Rattus norvegicus Igf2bp3 Insulin-like growth factor 2 mRNA binding protein 3

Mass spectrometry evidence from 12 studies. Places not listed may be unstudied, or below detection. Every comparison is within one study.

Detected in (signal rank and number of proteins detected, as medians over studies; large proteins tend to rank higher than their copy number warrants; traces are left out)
heart primordium [#440 of 7200 (1 study)]
primitive heart tube [#490 of 7100 (1 study)]
R28 cells [#1100 of 4200 (1 study)]
RCS cells [#1100 of 3400 (1 study)]
atrial cardiomyocytes [#1300 of 4400 (1 study)]
cardiac fibroblasts [#1300 of 2800 (1 study)]
bone marrow mesenchymal stromal cells [#2000 of 7300 (1 study)]
cardiomyocytes [#1700 of 4000 (3 studies, 1300 to 2400)]
cortical neurons [#1900 of 4700 (1 study)]
spermatids [#2800 of 4200 (1 study)]
spermatocytes [#2900 of 4300 (1 study)]

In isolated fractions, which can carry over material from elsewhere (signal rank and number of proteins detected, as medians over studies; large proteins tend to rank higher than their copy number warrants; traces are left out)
liver, microsomes [#1500 of 5400 (1 study)]

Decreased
liver microsomal fraction of adult male Wistar rats; morphine (10 mg/kg daily, 10 days) vs saline control: 4.2-fold (n=3)

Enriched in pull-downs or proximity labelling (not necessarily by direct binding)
RNA-interactome-capture pull-downs from cultured neonatal rat cardiomyocytes; UV crosslinked vs non-crosslinked, phenylephrine-treated cells: 3-fold (n=2)